# Tmem102, Transmembrane protein 102, Rattus norvegicus [F1M0L2]

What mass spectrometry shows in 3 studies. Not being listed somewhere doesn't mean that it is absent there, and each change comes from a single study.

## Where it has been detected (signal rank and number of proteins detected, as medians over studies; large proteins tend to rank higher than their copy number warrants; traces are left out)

kidney: #2300 of 7600 (2 studies, 630 to 3900)
INS-1E cells: #4000 of 10000 (1 study)

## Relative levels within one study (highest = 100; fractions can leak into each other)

fractions of INS-1E cells: cytoplasm 100, whole 51, nucleus 11

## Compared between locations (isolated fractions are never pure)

cytoplasm vs total lysate — Rattus norvegicus INS-1E cells — 1.5x higher (n=3)
membrane fraction vs total lysate — Rattus norvegicus INS-1E cells — quantified only in total (n=3)
nucleus vs total lysate — Rattus norvegicus INS-1E cells — 4.7x lower (n=3)